**Plasmodium berghei PBANKA_0819000 (glideosome-associated protein 50, putative)**

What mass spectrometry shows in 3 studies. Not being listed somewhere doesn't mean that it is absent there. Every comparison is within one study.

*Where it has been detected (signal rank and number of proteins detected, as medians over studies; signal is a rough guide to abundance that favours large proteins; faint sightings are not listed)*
* schizonts  rank 24 of 1800 (1 study)
* zygotes  rank 270 of 1200 (1 study)
* salivary gland (Anopheles gambiae with Plasmodium berghei)  rank 880 of 3000 (1 study)

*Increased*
* Plasmodium berghei infection vs uninfected [salivary glands of adult female Anopheles gambiae mosquitoes]: quantified only in P. berghei infected (n=3)